Title: Rattus norvegicus Gna15 (Guanine nucleotide-binding protein subunit alpha-15)

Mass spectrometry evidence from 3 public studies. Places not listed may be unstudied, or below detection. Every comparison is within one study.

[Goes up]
- 24 h after oleic acid vs before treatment, in lung tissue of rats: 2.1× (n=3)

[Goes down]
- NHE6 knockout vs wild type, in hippocampus of 8.5-month-old male rats: 1.5× (n=7)
- iE-DAP (24 h) vs untreated, in rat alveolar macrophage NR8383 cells: 1.6× (n=4)